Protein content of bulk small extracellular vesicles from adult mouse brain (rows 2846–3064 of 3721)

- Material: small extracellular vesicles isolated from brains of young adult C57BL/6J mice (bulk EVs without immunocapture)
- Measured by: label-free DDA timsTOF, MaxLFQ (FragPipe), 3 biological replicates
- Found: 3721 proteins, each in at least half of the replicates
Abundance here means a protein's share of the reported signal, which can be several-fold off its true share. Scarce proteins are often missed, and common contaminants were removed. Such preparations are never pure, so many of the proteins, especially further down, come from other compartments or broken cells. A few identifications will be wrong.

Kit (Mast/stem cell growth factor receptor Kit): 69 ppm, usual location: cell membrane and cytoplasm; Zfyve1 (Zinc finger FYVE domain-containing protein 1): 68 ppm, usual location: Golgi and endoplasmic reticulum; Mob1b (MOB kinase activator 1B): 68 ppm, usual location: cytoplasm and nucleus; Upf2 (Regulator of nonsense transcripts 2): 68 ppm, usual location: cytoplasm and perinuclear region; Slc20a1 (Sodium-dependent phosphate transporter 1): 68 ppm, usual location: cell membrane; Zfyve27 (Protrudin): 68 ppm, usual location: recycling endosome membrane and endoplasmic reticulum; Kcna4 (Potassium voltage-gated channel subfamily A member 4): 68 ppm, usual location: cell membrane and cell projection; Fcsk (L-fucose kinase): 68 ppm; Plcb3 (1-phosphatidylinositol 4,5-bisphosphate phosphodiesterase beta-3): 68 ppm, usual location: cytoplasm and membrane; Rasgrf2 (Ras-specific guanine nucleotide-releasing factor 2): 68 ppm, usual location: cytoplasm and cell membrane; Ache (Acetylcholinesterase): 68 ppm, usual location: synapse and secreted; Kcna3 (Potassium voltage-gated channel subfamily A member 3): 68 ppm, found in 2 of 3, usual location: cell membrane; S100a14 (Protein S100-A14): 68 ppm, usual location: cytoplasm; Xpr1 (Solute carrier family 53 member 1): 68 ppm, usual location: cell membrane; Fgg (Fibrinogen gamma chain): 68 ppm, usual location: secreted; Rtkn (Rhotekin): 68 ppm; Pfdn1 (Prefoldin subunit 1): 68 ppm; Reln (Reelin): 68 ppm, usual location: secreted and extracellular space; Cbr3 (Carbonyl reductase [NADPH] 3): 68 ppm, usual location: cytoplasm; Fmnl1 (Formin-like protein 1): 68 ppm, usual location: cytoplasm and cell membrane.
Xxylt1 (Xyloside xylosyltransferase 1): 67 ppm, usual location: endoplasmic reticulum; Mapk8ip3 (C-Jun-amino-terminal kinase-interacting protein 3): 67 ppm, usual location: cytoplasm and Golgi; Atg2b (Autophagy-related protein 2 homolog B): 67 ppm, usual location: preautophagosomal structure membrane and lipid droplet; Agrn (Agrin): 67 ppm, usual location: synapse and cell membrane; Phaf1 (Phagosome assembly factor 1): 67 ppm, usual location: cytoplasm and preautophagosomal structure; Anpep (Aminopeptidase N): 67 ppm, found in 2 of 3, usual location: cell membrane; Rftn1 (Raftlin): 67 ppm, usual location: cell membrane and cytoplasm; Dcaf7 (DDB1- and CUL4-associated factor 7): 67 ppm, usual location: cytoplasm and nucleus; Slc39a3 (Zinc transporter ZIP3): 67 ppm, usual location: cell membrane and apical cell membrane; Acvr1b (Activin receptor type-1B): 67 ppm, usual location: cell membrane; Tagln (Transgelin): 67 ppm, usual location: cytoplasm; Lztfl1 (Leucine zipper transcription factor-like protein 1): 67 ppm, found in 2 of 3, usual location: cytoplasm; Ptprm (Receptor-type tyrosine-protein phosphatase mu): 67 ppm, usual location: cell membrane; Ca14 (Carbonic anhydrase 14): 67 ppm, usual location: membrane; Plscr4 (Phospholipid scramblase 4): 67 ppm, usual location: cell membrane and nucleus; Lonp2 (Lon protease homolog 2, peroxisomal): 67 ppm, usual location: peroxisome; Wdr45 (WD repeat domain phosphoinositide-interacting protein 4): 67 ppm, usual location: preautophagosomal structure and cytoplasm; Hgsnat (Heparan-alpha-glucosaminide N-acetyltransferase): 67 ppm, usual location: lysosome; Stam (Signal transducing adapter molecule 1): 67 ppm, usual location: cytoplasm and early endosome membrane; Nherf2 (Na(+)/H(+) exchange regulatory cofactor NHE-RF2): 67 ppm, usual location: endomembrane system and nucleus.
Prdx3 (Thioredoxin-dependent peroxide reductase, mitochondrial): 67 ppm, usual location: mitochondrion and cytoplasm; Mrps23 (Small ribosomal subunit protein mS23): 67 ppm, usual location: mitochondrion; Ptgr2 (Prostaglandin reductase 2): 66 ppm, usual location: cytoplasm; Kcnj4 (Inward rectifier potassium channel 4): 66 ppm, usual location: cell membrane and postsynaptic cell membrane; Pdzd8 (PDZ domain-containing protein 8): 66 ppm, usual location: endoplasmic reticulum; Pop5 (Ribonuclease P/MRP protein subunit POP5): 66 ppm, usual location: nucleus and nucleolus; Gng5 (Guanine nucleotide-binding protein G(I)/G(S)/G(O) subunit gamma-5): 66 ppm, usual location: cell membrane; Exoc7 (Exocyst complex component 7): 66 ppm, usual location: cytoplasm and cytosol; Man1b1 (Endoplasmic reticulum mannosyl-oligosaccharide 1,2-alpha-mannosidase): 66 ppm, found in 2 of 3, usual location: endoplasmic reticulum; Arhgap44 (Rho GTPase-activating protein 44): 66 ppm, usual location: cell projection and dendritic spine; Usp15 (Ubiquitin carboxyl-terminal hydrolase 15): 66 ppm, usual location: cytoplasm and nucleus; Itm2a (Integral membrane protein 2A): 66 ppm, found in 2 of 3, usual location: membrane; Eif3e (Eukaryotic translation initiation factor 3 subunit E): 66 ppm, usual location: cytoplasm and nucleus; Vps37c (Vacuolar protein sorting-associated protein 37C): 66 ppm, usual location: late endosome membrane; Chst1 (Carbohydrate sulfotransferase 1): 66 ppm, usual location: Golgi; Bcam (Basal cell adhesion molecule): 66 ppm, usual location: cell membrane; Lmtk2 (Serine/threonine-protein kinase LMTK2): 66 ppm, usual location: membrane; Atg7 (Ubiquitin-like modifier-activating enzyme ATG7): 66 ppm, usual location: cytoplasm and preautophagosomal structure; Wdr77 (Methylosome protein WDR77): 66 ppm, usual location: nucleus and cytoplasm; Srp14 (Signal recognition particle 14 kDa protein): 66 ppm, usual location: cytoplasm.
Sh3glb1 (Endophilin-B1): 66 ppm, usual location: cytoplasm and Golgi; Mrto4 (mRNA turnover protein 4 homolog): 66 ppm, usual location: nucleus and nucleolus; Mrpl13 (Large ribosomal subunit protein uL13m): 66 ppm, usual location: mitochondrion; Srsf3 (Serine/arginine-rich splicing factor 3): 66 ppm, usual location: nucleus and cytoplasm; Rab9a (Ras-related protein Rab-9A): 65 ppm, usual location: cell membrane and endoplasmic reticulum; Csad (Cysteine sulfinic acid decarboxylase): 65 ppm, found in 2 of 3; Chmp1b2 (Charged multivesicular body protein 1B2): 65 ppm, usual location: cytoplasm and cytosol; Hspbp1 (Hsp70-binding protein 1): 65 ppm; Sstr2 (Somatostatin receptor type 2): 65 ppm, usual location: cell membrane and cytoplasm; Uso1 (General vesicular transport factor p115): 65 ppm, usual location: cytoplasm and cytosol; Pdha1 (Pyruvate dehydrogenase E1 component subunit alpha, somatic form, mitochondrial): 65 ppm, usual location: mitochondrion; Rbp4 (Retinol-binding protein 4): 65 ppm, usual location: secreted; Vstm2l (V-set and transmembrane domain-containing protein 2-like protein): 65 ppm; Fndc10 (Fibronectin type III domain-containing protein 10): 65 ppm, usual location: membrane; Grem2 (Gremlin-2): 65 ppm, usual location: secreted; Prune1 (Exopolyphosphatase PRUNE1): 65 ppm, usual location: cytoplasm and nucleus; Ano10 (Anoctamin-10): 65 ppm, usual location: cell membrane; Lrrc47 (Leucine-rich repeat-containing protein 47): 65 ppm; Isyna1 (Inositol-3-phosphate synthase 1): 65 ppm, usual location: cytoplasm; Gtdc1 (tRNA-queuosine alpha-mannosyltransferase): 65 ppm, usual location: cytoplasm and nucleus.
Ly6a (Lymphocyte antigen 6A-2/6E-1): 65 ppm, usual location: cell membrane; Tnfaip8l2 (Tumor necrosis factor alpha-induced protein 8-like protein 2): 65 ppm, usual location: cytoplasm and nucleus; Arhgdib (Rho GDP-dissociation inhibitor 2): 65 ppm, usual location: cytoplasm and cytosol; P2ry13 (P2Y purinoceptor 13): 65 ppm, found in 2 of 3, usual location: cell membrane; Gjc3 (Gap junction gamma-3 protein): 65 ppm, usual location: cell membrane and cell junction; Cp (Ceruloplasmin): 65 ppm, usual location: secreted; Nectin3 (Nectin-3): 65 ppm, usual location: cell membrane and postsynaptic cell membrane; Ndufb4 (NADH dehydrogenase [ubiquinone] 1 beta subcomplex subunit 4): 65 ppm, usual location: mitochondrion; Psme3 (Proteasome activator complex subunit 3): 65 ppm, usual location: nucleus and cytoplasm; Enpp1 (Ectonucleotide pyrophosphatase/phosphodiesterase family member 1): 65 ppm, usual location: cell membrane and basolateral cell membrane; Gss (Glutathione synthetase): 64 ppm; Unc5c (Netrin receptor UNC5C): 64 ppm, usual location: cell membrane and cell surface; Map4 (Microtubule-associated protein 4): 64 ppm, usual location: cytoplasm and cytoskeleton; Txndc17 (Thioredoxin domain-containing protein 17): 64 ppm, usual location: cytoplasm; Slc4a1 (Band 3 anion transport protein): 64 ppm, usual location: cell membrane and basolateral cell membrane; Tenm3 (Teneurin-3): 64 ppm, usual location: cell membrane and cell projection; Snrpd1 (Small nuclear ribonucleoprotein Sm D1): 64 ppm, usual location: cytoplasm and cytosol; Btf3 (Transcription factor BTF3): 64 ppm, usual location: cytoplasm and nucleus; Camk1d (Calcium/calmodulin-dependent protein kinase type 1D): 64 ppm, usual location: cytoplasm and nucleus; Vamp8 (Vesicle-associated membrane protein 8): 64 ppm, usual location: lysosome and late endosome membrane.
Kcnh1 (Voltage-gated delayed rectifier potassium channel KCNH1): 64 ppm, usual location: cell membrane and nucleus; Crip2 (Cysteine-rich protein 2): 64 ppm; Eef1d (Elongation factor 1-delta): 64 ppm, found in 2 of 3, usual location: nucleus; Pik3cb (Phosphatidylinositol 4,5-bisphosphate 3-kinase catalytic subunit beta isoform): 64 ppm, usual location: cytoplasm and nucleus; Rnf170 (E3 ubiquitin-protein ligase RNF170): 64 ppm, usual location: endoplasmic reticulum; Ldlr (Low-density lipoprotein receptor): 64 ppm, usual location: cell membrane and membrane; Aloxe3 (Hydroperoxide isomerase ALOXE3): 64 ppm, usual location: cytoplasm; Usp19 (Ubiquitin carboxyl-terminal hydrolase 19): 64 ppm, usual location: endoplasmic reticulum; Pithd1 (PITH domain-containing protein 1): 64 ppm, usual location: cytoplasm; Dek (Protein DEK): 64 ppm, usual location: nucleus; Nampt (Nicotinamide phosphoribosyltransferase): 64 ppm, usual location: nucleus and cytoplasm; Ccnyl1 (Cyclin-Y-like protein 1): 64 ppm, usual location: cell membrane; S100a1 (Protein S100-A1): 64 ppm, usual location: cytoplasm and sarcoplasmic reticulum; Slc9a9 (Sodium/hydrogen exchanger 9): 64 ppm, usual location: late endosome membrane and cell membrane; Pdpk1 (3-phosphoinositide-dependent protein kinase 1): 64 ppm, usual location: cytoplasm and nucleus; Eif1 (Eukaryotic translation initiation factor 1): 64 ppm, usual location: cytoplasm; Vps16 (Vacuolar protein sorting-associated protein 16 homolog): 63 ppm, found in 2 of 3, usual location: late endosome membrane and lysosome; Snrpg (Small nuclear ribonucleoprotein G): 63 ppm, usual location: cytoplasm and cytosol; Kcnmb4 (Calcium-activated potassium channel subunit beta-4): 63 ppm, usual location: membrane; Fsd1 (Fibronectin type III and SPRY domain-containing protein 1): 63 ppm, usual location: cytoplasm and cytoskeleton.
Acyp2 (Acylphosphatase-2): 63 ppm; Slco1a4 (Solute carrier organic anion transporter family member 1A4): 63 ppm, usual location: cell membrane; Col4a1 (Collagen alpha-1(IV) chain): 63 ppm, usual location: secreted and extracellular space; Ypel5 (Protein yippee-like 5): 63 ppm, usual location: nucleus and cytoplasm; Capn1 (Calpain-1 catalytic subunit): 63 ppm, usual location: cytoplasm and cell membrane; Magi2 (Membrane-associated guanylate kinase, WW and PDZ domain-containing protein 2): 63 ppm, usual location: cytoplasm and late endosome; Sord (Sorbitol dehydrogenase): 63 ppm, usual location: mitochondrion and cell projection; Olfm1 (Noelin): 63 ppm, usual location: secreted and synapse; Gusb (Beta-glucuronidase): 63 ppm, usual location: lysosome and endoplasmic reticulum; Septin4 (Septin-4): 63 ppm, usual location: cytoplasm and cell projection; Panx1 (Pannexin-1): 63 ppm, usual location: cell membrane and endoplasmic reticulum; Susd3 (Sushi domain-containing protein 3): 63 ppm, found in 2 of 3, usual location: cell membrane; Ipcef1 (Interactor protein for cytohesin exchange factors 1): 63 ppm, usual location: cytoplasm and cell membrane; Tmem276 (Transmembrane protein 276): 63 ppm, usual location: membrane; Cfap20 (Cilia- and flagella-associated protein 20): 63 ppm, usual location: nucleus and cytoplasm; Fbxo22 (F-box only protein 22): 63 ppm, usual location: cytoplasm and myofibril; Abcb6 (ATP-binding cassette sub-family B member 6): 63 ppm, usual location: cell membrane and mitochondrion; Bcat1 (Branched-chain-amino-acid aminotransferase, cytosolic): 63 ppm, usual location: cytoplasm; Vps33b (Vacuolar protein sorting-associated protein 33B): 63 ppm, usual location: late endosome membrane and lysosome; Arl2 (ADP-ribosylation factor-like protein 2): 62 ppm, usual location: mitochondrion and cytoplasm.
Rfk (Riboflavin kinase): 62 ppm, found in 2 of 3, usual location: cytoplasm; Vps33a (Vacuolar protein sorting-associated protein 33A): 62 ppm, usual location: cytoplasmic vesicle and late endosome membrane; Clgn (Calmegin): 62 ppm, usual location: endoplasmic reticulum; Vps26c (Vacuolar protein sorting-associated protein 26C): 62 ppm, usual location: endosome; Nudcd3 (NudC domain-containing protein 3): 62 ppm; Vtn (Vitronectin): 62 ppm, found in 2 of 3, usual location: secreted and extracellular space; Mars1 (Methionine--tRNA ligase, cytoplasmic): 62 ppm, usual location: cytoplasm and cytosol; Pip5k1a (Phosphatidylinositol 4-phosphate 5-kinase type-1 alpha): 62 ppm, usual location: cell membrane and cytoplasm; Cbarp (Voltage-dependent calcium channel beta subunit-associated regulatory protein): 62 ppm, usual location: cytoplasmic vesicle and secretory vesicle; Prkar1b (cAMP-dependent protein kinase type I-beta regulatory subunit): 62 ppm, usual location: cell membrane; Snrpe (Small nuclear ribonucleoprotein E): 62 ppm, usual location: cytoplasm and cytosol; Ndufb1 (NADH dehydrogenase [ubiquinone] 1 beta subcomplex subunit 1): 62 ppm, usual location: mitochondrion; Ids (Iduronate 2-sulfatase): 62 ppm, usual location: lysosome; Stxbp6 (Syntaxin-binding protein 6): 62 ppm, usual location: cytoplasm and membrane; Usp54 (Ubiquitin carboxyl-terminal hydrolase 54): 62 ppm; Igfbp4 (Insulin-like growth factor-binding protein 4): 62 ppm, usual location: secreted; Slc7a1 (High affinity cationic amino acid transporter 1): 62 ppm, usual location: cell membrane; Syt13 (Synaptotagmin-13): 62 ppm, usual location: cytoplasmic vesicle membrane; Dcc (Netrin receptor DCC): 62 ppm, usual location: membrane; Sod2 (Superoxide dismutase [Mn], mitochondrial): 62 ppm, usual location: mitochondrion.
Cln8 (Protein CLN8): 62 ppm, usual location: endoplasmic reticulum; Prps2 (Ribose-phosphate pyrophosphokinase 2): 62 ppm; Nisch (Nischarin): 62 ppm, usual location: cell membrane and cytoplasm; Arfgef2 (Brefeldin A-inhibited guanine nucleotide-exchange protein 2): 61 ppm, usual location: cytoplasm and membrane; Sorcs1 (VPS10 domain-containing receptor SorCS1): 61 ppm, usual location: membrane; Exoc6 (Exocyst complex component 6): 61 ppm, usual location: cytoplasm and perinuclear region; Kalrn (Kalirin): 61 ppm, usual location: cytoplasm and cytoskeleton; Ninj1 (Ninjurin-1): 61 ppm, usual location: cell membrane and synaptic cell membrane; Cyth3 (Cytohesin-3): 61 ppm, found in 2 of 3, usual location: cytoplasm and cytosol; Agap1 (Arf-GAP with GTPase, ANK repeat and PH domain-containing protein 1): 61 ppm, found in 2 of 3, usual location: cytoplasm; Grm4 (Metabotropic glutamate receptor 4): 61 ppm, usual location: cell membrane; Larp1 (La-related protein 1): 61 ppm, usual location: cytoplasm and cytoplasmic granule; Dnajc10 (DnaJ homolog subfamily C member 10): 61 ppm, usual location: endoplasmic reticulum; Pdcd10 (Programmed cell death protein 10): 61 ppm, usual location: cytoplasm and Golgi; Psd2 (PH and SEC7 domain-containing protein 2): 61 ppm, usual location: cell membrane and cell projection; Slc22a8 (Organic anion transporter 3): 61 ppm, usual location: basolateral cell membrane; Wipi2 (WD repeat domain phosphoinositide-interacting protein 2): 61 ppm, usual location: preautophagosomal structure membrane; Mccc1 (Methylcrotonoyl-CoA carboxylase subunit alpha, mitochondrial): 61 ppm, found in 2 of 3, usual location: mitochondrion; Acadl (Long-chain specific acyl-CoA dehydrogenase, mitochondrial): 61 ppm, usual location: mitochondrion; Smpdl3a (Cyclic GMP-AMP phosphodiesterase SMPDL3A): 61 ppm, usual location: secreted.
Meak7 (MTOR-associated protein MEAK7): 61 ppm, usual location: membrane and cytoplasm; Eif3d (Eukaryotic translation initiation factor 3 subunit D): 61 ppm, usual location: cytoplasm; Snta1 (Alpha-1-syntrophin): 61 ppm, usual location: cell membrane and sarcolemma; Adgrb1 (Adhesion G protein-coupled receptor B1): 61 ppm, found in 2 of 3, usual location: cell membrane and cell projection; Scap (Sterol regulatory element-binding protein cleavage-activating protein): 60 ppm, usual location: endoplasmic reticulum and Golgi; Chmp2b (Charged multivesicular body protein 2b): 60 ppm, usual location: cytoplasm and cytosol; Isoc1 (Isochorismatase domain-containing protein 1): 60 ppm; Akr1b8 (Aldose reductase-related protein 2): 60 ppm, usual location: cytoplasm; Il34 (Interleukin-34): 60 ppm, usual location: secreted; Nono (Non-POU domain-containing octamer-binding protein): 60 ppm, usual location: nucleus and nucleolus; Prcp (Lysosomal Pro-X carboxypeptidase): 60 ppm, found in 2 of 3, usual location: lysosome; Tns1 (Tensin-1): 60 ppm, usual location: cell surface and cell junction; Dis3l2 (DIS3-like exonuclease 2): 60 ppm, usual location: cytoplasm and p-body; Neu4 (Sialidase-4): 60 ppm, usual location: cell membrane and endoplasmic reticulum; Apc (Adenomatous polyposis coli protein): 60 ppm, found in 2 of 3, usual location: cell junction and adherens junction; Cryab (Alpha-crystallin B chain): 60 ppm, usual location: cytoplasm and cytosol; Ephx2 (Bifunctional epoxide hydrolase 2): 60 ppm, usual location: cytoplasm and peroxisome; Eps15l1 (Epidermal growth factor receptor substrate 15-like 1): 60 ppm, usual location: cell membrane and nucleus; Kpna1 (Importin subunit alpha-5): 60 ppm, usual location: cytoplasm and nucleus; Sgpl1 (Sphingosine-1-phosphate lyase 1): 60 ppm, usual location: endoplasmic reticulum.
Cd59a (CD59A glycoprotein): 60 ppm, usual location: cell membrane and secreted; Asah2 (Neutral ceramidase): 60 ppm, found in 2 of 3, usual location: cell membrane and membrane raft; Rmc1 (Regulator of MON1-CCZ1 complex): 60 ppm, usual location: lysosome and late endosome membrane; Tmem63a (Mechanosensitive cation channel TMEM63A): 60 ppm, found in 2 of 3, usual location: lysosome and early endosome membrane; Lgals9 (Galectin-9): 60 ppm, usual location: cytoplasm and nucleus; Mbtps2 (Membrane-bound transcription factor site-2 protease): 59 ppm, usual location: membrane and cytoplasm; Aga (N(4)-(beta-N-acetylglucosaminyl)-L-asparaginase): 59 ppm, usual location: lysosome; Ece1 (Endothelin-converting enzyme 1): 59 ppm, usual location: cell membrane; Lamtor3 (Ragulator complex protein LAMTOR3): 59 ppm, usual location: late endosome membrane; Mtmr9 (Myotubularin-related protein 9): 59 ppm, usual location: cytoplasm and cell projection; Slc15a2 (Solute carrier family 15 member 2): 59 ppm, usual location: apical cell membrane and cytoplasmic vesicle; Stk32c (Serine/threonine-protein kinase 32C): 59 ppm; Tmem120a (Transmembrane protein 120A): 59 ppm, usual location: cell membrane and nucleus; Scrn3 (Secernin-3): 59 ppm; B4gat1 (Beta-1,4-glucuronyltransferase 1): 59 ppm, found in 2 of 3, usual location: Golgi; Lpcat1 (Lysophosphatidylcholine acyltransferase 1): 59 ppm, usual location: endoplasmic reticulum and Golgi; Dolk (Dolichol kinase): 59 ppm, usual location: endoplasmic reticulum; Yipf3 (Protein YIPF3): 59 ppm, usual location: cell membrane and Golgi; Tspan15 (Tetraspanin-15): 59 ppm, found in 2 of 3, usual location: cell membrane and late endosome membrane.